## Rattus norvegicus Ly6-C antigen (Ly6c) [A0A8I6ASR0]

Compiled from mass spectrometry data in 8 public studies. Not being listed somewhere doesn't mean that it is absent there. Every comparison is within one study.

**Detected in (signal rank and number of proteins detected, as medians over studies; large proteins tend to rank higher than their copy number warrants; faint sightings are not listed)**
urine — rank 200 of 1900 (1 study)
glomerulus — rank 700 of 6200 (1 study)
blood — rank 470 of 1400 (1 study)
lung — rank 1200 of 5100 (1 study)
kidney tubules — rank 2200 of 5900 (1 study)
thymus — rank 1900 of 3800 (1 study)
heart — rank 2300 of 4400 (2 studies, 1900 to 2700)
kidney — rank 2800 of 6500 (2 studies, 2800 to 2900)

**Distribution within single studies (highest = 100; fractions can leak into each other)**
lung 100, kidney 28
microvascular fragment spheroids 100, angiotumoroids 13

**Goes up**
angiotumoroid (tumor cells plus microvascular fragments) vs tumor cell spheroid, in angiotumoroids of primary rat breast tumor cells co-cultured with adipose-derived microvascular fragments in low-attachment culture vs spheroids of primary rat breast tumor cells grown in low-attachment culture: quantified only in Angiotumoroid (n=4)

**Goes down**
angiotumoroid (tumor cells plus microvascular fragments) vs microvascular fragment spheroid, in angiotumoroids of primary rat breast tumor cells co-cultured with adipose-derived microvascular fragments in low-attachment culture vs spheroids of rat adipose-derived microvascular fragments grown in low-attachment culture: 6x (n=4)

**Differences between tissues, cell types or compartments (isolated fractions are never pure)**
tubules vs glomeruli, after ex vivo perifusion, in Rattus norvegicus: 7.7x lower (n=3)
lung vs kidney, in Rattus norvegicus: 3.3x higher (n=4)